**sptb – Spectrin beta chain, Danio rerio**

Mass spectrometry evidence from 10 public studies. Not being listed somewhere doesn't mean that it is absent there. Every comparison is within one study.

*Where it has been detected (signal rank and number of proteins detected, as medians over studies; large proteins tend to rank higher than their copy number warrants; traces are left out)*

  atrium; #67 of 5300 (1 study)
  ventricle; #83 of 5000 (1 study)
  heart; #130 of 1200 (1 study)
  heart ventricle; #78 of 440 (1 study)
  larval trunk; #640 of 5700 (1 study)
  larva; #460 of 1300 (1 study)
  heart atrium; #520 of 830 (1 study)
  embryo; #1400 of 4600 (2 studies, 620 to 2100)
  sperm; #2700 of 4700 (1 study)

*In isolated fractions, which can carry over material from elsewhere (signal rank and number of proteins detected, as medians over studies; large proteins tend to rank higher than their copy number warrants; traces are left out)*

  heart ventricle, half-decellularized extracellular matrix; #25 of 370 (1 study)
  heart ventricle, decellularized extracellular matrix; #36 of 360 (1 study)
  skeletal muscle, mitochondria; #320 of 1100 (1 study)

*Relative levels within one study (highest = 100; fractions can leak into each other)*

  fractions of heart ventricle: half-decellularized extracellular matrix 100, decellularized extracellular matrix 99, whole 30

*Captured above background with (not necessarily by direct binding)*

  fully decellularized vs native whole ventricles [ventricles of adult zebrafish hearts]: 3.2x (n=3)
  half-decellularized vs native whole ventricles [ventricles of adult zebrafish hearts]: 3.6x (n=3)